# Danio rerio scamp3 (Secretory carrier-associated membrane protein)

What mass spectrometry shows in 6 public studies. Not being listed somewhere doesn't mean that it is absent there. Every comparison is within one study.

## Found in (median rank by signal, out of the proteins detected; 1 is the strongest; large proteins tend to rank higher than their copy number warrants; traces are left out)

embryo: rank 2100 of 5700 (2 studies, 2000 to 2200)
atrium: rank 2800 of 5300 (1 study)
ventricle: rank 3000 of 5000 (1 study)
larval trunk: rank 3200 of 5700 (1 study)
larva: rank 3600 of 6000 (1 study)
sperm: rank 3200 of 4700 (1 study)